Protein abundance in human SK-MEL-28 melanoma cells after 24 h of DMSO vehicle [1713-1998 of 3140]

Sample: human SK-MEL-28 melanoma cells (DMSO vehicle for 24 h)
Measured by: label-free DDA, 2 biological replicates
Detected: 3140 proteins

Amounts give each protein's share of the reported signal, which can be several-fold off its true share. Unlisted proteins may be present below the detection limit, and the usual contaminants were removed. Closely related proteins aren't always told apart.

rank,symbol,protein name,amount (ppm)
1713,SMPD1,Sphingomyelin phosphodiesterase,31
1714,MRPL43,Large ribosomal subunit protein mL43,31
1715,ELOA,Elongin-A,31
1716,FANCI,Fanconi anemia group I protein,31
1717,ANP32E,Acidic leucine-rich nuclear phosphoprotein 32 family member E,31
1718,TAPBP,Tapasin,31
1719,TMX4,Thioredoxin-related transmembrane protein 4,31
1720,TMOD3,Tropomodulin-3,31
1721,HPRT1,Hypoxanthine-guanine phosphoribosyltransferase,31
1722,BAG6,Large proline-rich protein BAG6,31
1723,COX6B1,Cytochrome c oxidase subunit 6B1,31
1724,CD2BP2,CD2 antigen cytoplasmic tail-binding protein 2,31
1725,PVR,Poliovirus receptor,31
1726,TFB2M,"Dimethyladenosine transferase 2, mitochondrial",31
1727,RBM34,RNA-binding protein 34,31
1728,PWP1,Periodic tryptophan protein 1 homolog,31
1729,LYRM4,LYR motif-containing protein 4,31
1730,BAZ1B,Tyrosine-protein kinase BAZ1B,31
1731,POLR1E,DNA-directed RNA polymerase I subunit RPA49,31
1732,ARMC10,Armadillo repeat-containing protein 10,30
1733,OSTC,Oligosaccharyltransferase complex subunit OSTC,30
1734,NPM3,Nucleoplasmin-3,30
1735,IMPDH1,Inosine-5'-monophosphate dehydrogenase 1,30
1736,CMC1,COX assembly mitochondrial protein homolog,30
1737,WARS2,"Tryptophan--tRNA ligase, mitochondrial",30
1738,UNC45A,Protein unc-45 homolog A,30
1739,EIF2B5,Translation initiation factor eIF2B subunit epsilon,30
1740,POLR1G,DNA-directed RNA polymerase I subunit RPA34,30
1741,RHOC,Rho-related GTP-binding protein RhoC,30
1742,SPTY2D1,Protein SPT2 homolog,30
1743,NOL7,U3 small nucleolar RNA-associated protein NOL7,30
1744,CAT,Catalase,30
1745,VMA22,Vacuolar ATPase assembly protein VMA22,30
1746,COA3,"Cytochrome c oxidase assembly factor 3 homolog, mitochondrial",30
1747,UXS1,UDP-glucuronic acid decarboxylase 1,30
1748,RAP2B,Ras-related protein Rap-2b,30
1749,TRMT1L,tRNA (guanine(27)-N(2))-dimethyltransferase,30
1750,PPP6C,Serine/threonine-protein phosphatase 6 catalytic subunit,30
1751,MOB1A,MOB kinase activator 1A,30
1752,RBX1,E3 ubiquitin-protein ligase RBX1,30
1753,ZNF207,BUB3-interacting and GLEBS motif-containing protein ZNF207,30
1754,CHID1,Chitinase domain-containing protein 1,30
1755,OTUB1,Ubiquitin thioesterase OTUB1,29
1756,VBP1,Prefoldin subunit 3,29
1757,DDX39A,ATP-dependent RNA helicase DDX39A,29
1758,QPRT,Nicotinate-nucleotide pyrophosphorylase [carboxylating],29
1759,LNPK,Endoplasmic reticulum junction formation protein lunapark,29
1760,HMGB2,High mobility group protein B2,29
1761,PFAS,Phosphoribosylformylglycinamidine synthase,29
1762,SCFD1,Sec1 family domain-containing protein 1,29
1763,RANBP3,Ran-binding protein 3,29
1764,CSK,Tyrosine-protein kinase CSK,29
1765,TBL2,Transducin beta-like protein 2,29
1766,GIGYF2,GRB10-interacting GYF protein 2,29
1767,PRNP,Major prion protein,29
1768,ATL2,Atlastin-2,29
1769,MRPL19,Large ribosomal subunit protein bL19m,29
1770,TTYH2,Protein tweety homolog 2,29
1771,ITPA,Inosine triphosphate pyrophosphatase,29
1772,ADPGK,ADP-dependent glucokinase,29
1773,TIMM23,Mitochondrial import inner membrane translocase subunit Tim23,29
1774,TMEM106B,Transmembrane protein 106B,29
1775,MRPL21,Large ribosomal subunit protein bL21m,29
1776,CCDC124,Coiled-coil domain-containing protein 124,29
1777,RRM2,Ribonucleoside-diphosphate reductase subunit M2,29
1778,DPM3,Dolichol-phosphate mannosyltransferase subunit 3,29
1779,UTP18,U3 small nucleolar RNA-associated protein 18 homolog,29
1780,SRP68,Signal recognition particle subunit SRP68,29
1781,AHCTF1,Protein ELYS,29
1782,HTRA2,"Serine protease HTRA2, mitochondrial",29
1783,NUP107,Nuclear pore complex protein Nup107,28
1784,PPP1CC,Serine/threonine-protein phosphatase PP1-gamma catalytic subunit,28
1785,KIAA2013,Uncharacterized protein KIAA2013,28
1786,CSNK1A1,Casein kinase I isoform alpha,28
1787,BAX,Apoptosis regulator BAX,28
1788,HGS,Hepatocyte growth factor-regulated tyrosine kinase substrate,28
1789,DNAJC13,DnaJ homolog subfamily C member 13,28
1790,FIP1L1,Pre-mRNA 3'-end-processing factor FIP1,28
1791,UFC1,Ubiquitin-fold modifier-conjugating enzyme 1,28
1792,PTGR3,Prostaglandin reductase 3,28
1793,TMEM11,"Transmembrane protein 11, mitochondrial",28
1794,MACF1,"Microtubule-actin cross-linking factor 1, isoforms 1/2/3/4/5",28
1795,PLBD2,Putative phospholipase B-like 2,28
1796,ERGIC2,Endoplasmic reticulum-Golgi intermediate compartment protein 2,28
1797,MRPS22,Small ribosomal subunit protein mS22,28
1798,IK,Protein Red,28
1799,EMC8,ER membrane protein complex subunit 8,28
1800,GOLGB1,Golgin subfamily B member 1,28
1801,RNF213,E3 ubiquitin-protein ligase RNF213,28
1802,LSM3,U6 snRNA-associated Sm-like protein LSm3,28
1803,DCPS,m7GpppX diphosphatase,28
1804,PTDSS1,Phosphatidylserine synthase 1,28
1805,VPS29,Vacuolar protein sorting-associated protein 29,28
1806,KDSR,3-ketodihydrosphingosine reductase,28
1807,GADD45GIP1,Large ribosomal subunit protein mL64,28
1808,PPIC,Peptidyl-prolyl cis-trans isomerase C,28
1809,MCTS1,Malignant T-cell-amplified sequence 1,27
1810,RACGAP1,Rac GTPase-activating protein 1,27
1811,CDK5,Cyclin-dependent kinase 5,27
1812,GTF2F1,General transcription factor IIF subunit 1,27
1813,SLC16A1,Monocarboxylate transporter 1,27
1814,LASP1,LIM and SH3 domain protein 1,27
1815,AGPAT1,1-acyl-sn-glycerol-3-phosphate acyltransferase alpha,27
1816,FMNL2,Formin-like protein 2,27
1817,NDUFA7,NADH dehydrogenase [ubiquinone] 1 alpha subcomplex subunit 7,27
1818,TRIR,Telomerase RNA component interacting RNase,27
1819,UHRF1,E3 ubiquitin-protein ligase UHRF1,27
1820,IMPA1,Inositol monophosphatase 1,27
1821,EFHD2,EF-hand domain-containing protein D2,27
1822,RBM4,RNA-binding protein 4,27
1823,RSU1,Ras suppressor protein 1,27
1824,GRB2,Growth factor receptor-bound protein 2,27
1825,STK24,Serine/threonine-protein kinase 24,26
1826,DPP7,Dipeptidyl peptidase 2,26
1827,HLTF,Helicase-like transcription factor,26
1828,PRPS1,Ribose-phosphate pyrophosphokinase 1,26
1829,LYPLA1,Acyl-protein thioesterase 1,26
1830,STAT3,Signal transducer and activator of transcription 3,26
1831,IMP4,U3 small nucleolar ribonucleoprotein protein IMP4,26
1832,IGSF8,Immunoglobulin superfamily member 8,26
1833,BPNT2,"Golgi-resident adenosine 3',5'-bisphosphate 3'-phosphatase",26
1834,ILVBL,2-hydroxyacyl-CoA lyase 2,26
1835,PEX14,Peroxisomal membrane protein PEX14,26
1836,UTP14A,U3 small nucleolar RNA-associated protein 14 homolog A,26
1837,CYBA,Cytochrome b-245 light chain,26
1838,GOLM1,Golgi membrane protein 1,26
1839,TUBG1,Tubulin gamma-1 chain,26
1840,RIOX2,Ribosomal oxygenase 2,26
1841,DNMT1,DNA (cytosine-5)-methyltransferase 1,26
1842,CAV1,Caveolin-1,26
1843,MPHOSPH10,U3 small nucleolar ribonucleoprotein protein MPP10,26
1844,MRPS2,Small ribosomal subunit protein uS2m,26
1845,AMFR,E3 ubiquitin-protein ligase AMFR,26
1846,CPT1A,"Carnitine O-palmitoyltransferase 1, liver isoform",26
1847,HSPA2,Heat shock-related 70 kDa protein 2,26
1848,TRIM33,E3 ubiquitin-protein ligase TRIM33,26
1849,JPT2,Jupiter microtubule associated homolog 2,26
1850,ADSS2,Adenylosuccinate synthetase isozyme 2,26
1851,SPECC1L,Cytospin-A,25
1852,OSTF1,Osteoclast-stimulating factor 1,25
1853,SNX12,Sorting nexin-12,25
1854,MRPL47,Large ribosomal subunit protein uL29m,25
1855,RDH13,Retinol dehydrogenase 13,25
1856,PDK3,"[Pyruvate dehydrogenase (acetyl-transferring)] kinase isozyme 3, mitochondrial",25
1857,TTC1,Tetratricopeptide repeat protein 1,25
1858,BZW2,eIF5-mimic protein 1,25
1859,MYO9B,Unconventional myosin-IXb,25
1860,CCDC50,Coiled-coil domain-containing protein 50,25
1861,HDGFL2,Hepatoma-derived growth factor-related protein 2,25
1862,YME1L1,ATP-dependent zinc metalloprotease YME1L1,25
1863,ABCF2,ATP-binding cassette sub-family F member 2,25
1864,COPS3,COP9 signalosome complex subunit 3,25
1865,BPNT1,"3'(2'),5'-bisphosphate nucleotidase 1",25
1866,DNAJC5,DnaJ homolog subfamily C member 5,25
1867,PSME2,Proteasome activator complex subunit 2,25
1868,ARL1,ADP-ribosylation factor-like protein 1,25
1869,ORMDL1,ORM1-like protein 1,25
1870,FANCD2,Fanconi anemia group D2 protein,25
1871,NRP2,Neuropilin-2,25
1872,GCDH,"Glutaryl-CoA dehydrogenase, mitochondrial",25
1873,PRPSAP2,Phosphoribosyl pyrophosphate synthase-associated protein 2,25
1874,SRSF11,Serine/arginine-rich splicing factor 11,25
1875,UTP4,U3 small nucleolar RNA-associated protein 4 homolog,25
1876,OPA3,Optic atrophy 3 protein,25
1877,MRPL28,Large ribosomal subunit protein bL28m,25
1878,POR,NADPH--cytochrome P450 reductase,25
1879,GM2A,Ganglioside GM2 activator,25
1880,PTRH2,"Peptidyl-tRNA hydrolase 2, mitochondrial",25
1881,SEPTIN10,Septin-10,24
1882,NGDN,Neuroguidin,24
1883,BRD2,Bromodomain-containing protein 2,24
1884,SOX10,Transcription factor SOX-10,24
1885,MRPL40,Large ribosomal subunit protein mL40,24
1886,ASH2L,Set1/Ash2 histone methyltransferase complex subunit ASH2,24
1887,TAF15,TATA-binding protein-associated factor 2N,24
1888,THEM6,Protein THEM6,24
1889,CYRIB,CYFIP-related Rac1 interactor B,24
1890,MBD3,Methyl-CpG-binding domain protein 3,24
1891,DCXR,L-xylulose reductase,24
1892,AK3,"GTP:AMP phosphotransferase AK3, mitochondrial",24
1893,ARL6IP1,ADP-ribosylation factor-like protein 6-interacting protein 1,24
1894,ARHGEF1,Rho guanine nucleotide exchange factor 1,24
1895,HMGB3,High mobility group protein B3,24
1896,PDHX,"Pyruvate dehydrogenase protein X component, mitochondrial",24
1897,EIF2B2,Translation initiation factor eIF2B subunit beta,24
1898,AATF,Protein AATF,24
1899,IPO9,Importin-9,24
1900,NLN,"Neurolysin, mitochondrial",24
1901,EMC7,Endoplasmic reticulum membrane protein complex subunit 7,24
1902,PSMF1,Proteasome inhibitor PI31 subunit,24
1903,SLC30A7,Zinc transporter 7,24
1904,SEC24A,Protein transport protein Sec24A,24
1905,ELAC2,Zinc phosphodiesterase ELAC protein 2,23
1906,TRAPPC5,Trafficking protein particle complex subunit 5,23
1907,TXLNA,Alpha-taxilin,23
1908,MRPL9,Large ribosomal subunit protein bL9m,23
1909,CUL3,Cullin-3,23
1910,SERPINE2,Glia-derived nexin,23
1911,TMEM97,Sigma intracellular receptor 2,23
1912,NUDT5,ADP-sugar pyrophosphatase,23
1913,YTHDF2,YTH domain-containing family protein 2,23
1914,DBI,Acyl-CoA-binding protein,23
1915,MYO1D,Unconventional myosin-Id,23
1916,HIGD1A,"HIG1 domain family member 1A, mitochondrial",23
1917,TMEM245,Transmembrane protein 245,23
1918,MRPL48,Large ribosomal subunit protein mL48,23
1919,ATXN10,Ataxin-10,23
1920,MRPL41,Large ribosomal subunit protein mL41,23
1921,POLE3,DNA polymerase epsilon subunit 3,23
1922,TCIRG1,V-type proton ATPase 116 kDa subunit a 3,23
1923,UBE2G2,Ubiquitin-conjugating enzyme E2 G2,23
1924,LAS1L,Ribosomal biogenesis protein LAS1L,23
1925,PPIG,Peptidyl-prolyl cis-trans isomerase G,23
1926,DDX52,Probable ATP-dependent RNA helicase DDX52,23
1927,RNPEP,Aminopeptidase B,23
1928,ACP5,Tartrate-resistant acid phosphatase type 5,23
1929,PEG10,Retrotransposon-derived protein PEG10,23
1930,MRPL20,Large ribosomal subunit protein bL20m,23
1931,PSPH,Phosphoserine phosphatase,23
1932,FDXR,"NADPH:adrenodoxin oxidoreductase, mitochondrial",23
1933,TOE1,Target of EGR1 protein 1,23
1934,CENPB,Major centromere autoantigen B,23
1935,TMEM256,Transmembrane protein 256,23
1936,GOLT1B,Vesicle transport protein GOT1B,23
1937,SDF2,Stromal cell-derived factor 2,22
1938,TBL1XR1,F-box-like/WD repeat-containing protein TBL1XR1,22
1939,DNPEP,Aspartyl aminopeptidase,22
1940,PURB,Transcriptional regulator protein Pur-beta,22
1941,ICMT,Protein-S-isoprenylcysteine O-methyltransferase,22
1942,TARS2,"Threonine--tRNA ligase, mitochondrial",22
1943,NMNAT1,Nicotinamide/nicotinic acid mononucleotide adenylyltransferase 1,22
1944,WIPF1,WAS/WASL-interacting protein family member 1,22
1945,APOOL,MICOS complex subunit MIC27,22
1946,CHORDC1,Cysteine and histidine-rich domain-containing protein 1,22
1947,SMARCE1,SWI/SNF-related matrix-associated actin-dependent regulator of chromatin subfamily E member 1,22
1948,RFC5,Replication factor C subunit 5,22
1949,PI4K2A,Phosphatidylinositol 4-kinase type 2-alpha,22
1950,FXN,"Frataxin, mitochondrial",22
1951,NCAPD2,Condensin complex subunit 1,22
1952,ATP6V1F,V-type proton ATPase subunit F,22
1953,EML4,Echinoderm microtubule-associated protein-like 4,22
1954,SEH1L,Nucleoporin SEH1,22
1955,NME4,"Nucleoside diphosphate kinase, mitochondrial",22
1956,HSD17B11,Estradiol 17-beta-dehydrogenase 11,22
1957,RCL1,RNA 3'-terminal phosphate cyclase-like protein,22
1958,ASPH,Aspartyl/asparaginyl beta-hydroxylase,22
1959,RMDN1,Regulator of microtubule dynamics protein 1,22
1960,VMA12,Vacuolar ATPase assembly protein VMA12,22
1961,QKI,KH domain-containing RNA-binding protein QKI,22
1962,ARGLU1,Arginine and glutamate-rich protein 1,22
1963,SIN3A,Paired amphipathic helix protein Sin3a,22
1964,NUP54,Nucleoporin p54,22
1965,YIPF4,Protein YIPF4,22
1966,SRC,Proto-oncogene tyrosine-protein kinase Src,22
1967,MEF2D,Myocyte-specific enhancer factor 2D,22
1968,PDE12,"2',5'-phosphodiesterase 12",21
1969,GSTM2,Glutathione S-transferase Mu 2,21
1970,KYAT3,Kynurenine--oxoglutarate transaminase 3,21
1971,NAA15,"N-alpha-acetyltransferase 15, NatA auxiliary subunit",21
1972,LARS2,"Leucine--tRNA ligase, mitochondrial",21
1973,COPS2,COP9 signalosome complex subunit 2,21
1974,PIN1,Peptidyl-prolyl cis-trans isomerase NIMA-interacting 1,21
1975,PPP2R2A,Serine/threonine-protein phosphatase 2A 55 kDa regulatory subunit B alpha isoform,21
1976,GRN,Progranulin,21
1977,CPSF3,Cleavage and polyadenylation specificity factor subunit 3,21
1978,ZNF622,Cytoplasmic 60S subunit biogenesis factor ZNF622,21
1979,HDAC2,Histone deacetylase 2,21
1980,FASTKD2,"FAST kinase domain-containing protein 2, mitochondrial",21
1981,PLIN2,Perilipin-2,21
1982,CLINT1,Clathrin interactor 1,21
1983,SLC25A32,Solute carrier family 25 member 32,21
1984,BAG2,BAG family molecular chaperone regulator 2,21
1985,VPS4B,Vacuolar protein sorting-associated protein 4B,21
1986,PEA15,Astrocytic phosphoprotein PEA-15,21
1987,AKAP12,A-kinase anchor protein 12,21
1988,FDFT1,Squalene synthase,21
1989,GNAI3,Guanine nucleotide-binding protein G(i) subunit alpha-3,21
1990,EARS2,"Nondiscriminating glutamyl-tRNA synthetase EARS2, mitochondrial",21
1991,NPTN,Neuroplastin,21
1992,AP1G1,AP-1 complex subunit gamma-1,21
1993,LIG3,DNA ligase 3,21
1994,CPD,Carboxypeptidase D,21
1995,PNPLA6,Patatin-like phospholipase domain-containing protein 6,21
1996,RDH14,Retinol dehydrogenase 14,21
1997,FECH,"Ferrochelatase, mitochondrial",21
1998,SRFBP1,Serum response factor-binding protein 1,21